# Dmel\CG1572 (LD04844p), Drosophila melanogaster

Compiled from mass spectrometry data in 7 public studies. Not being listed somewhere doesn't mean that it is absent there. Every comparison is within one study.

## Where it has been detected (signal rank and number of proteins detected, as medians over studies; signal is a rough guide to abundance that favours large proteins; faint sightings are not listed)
  head; #2300 of 5800 (2 studies, 1900 to 2600)
  testis; #2600 of 5700 (1 study)
  prepupa; #4700 of 6900 (1 study)

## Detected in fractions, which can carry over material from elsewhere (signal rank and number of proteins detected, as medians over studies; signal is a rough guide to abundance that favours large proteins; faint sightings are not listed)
  L2-4 cells, membranes; #890 of 3900 (1 study)
  L2-4 cells, final pellet; #950 of 3300 (1 study)

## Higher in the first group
  indirect flight muscles of adult Drosophila melanogaster; salm knockdown vs wild type: 4.5-fold (n=2)
  whole third instar Drosophila melanogaster larvae; POLγ exonuclease-deficient mtDNA mutator vs tamas wild-type control: 1.6-fold (n=4)

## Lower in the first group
  whole third instar Drosophila melanogaster larvae; heterozygous atg2 mutation vs mtDNA mutator alone: 1.6-fold (n=4)
  whole third instar Drosophila melanogaster larvae; heterozygous dilp1 mutation vs mtDNA mutator alone: 1.5-fold (n=4)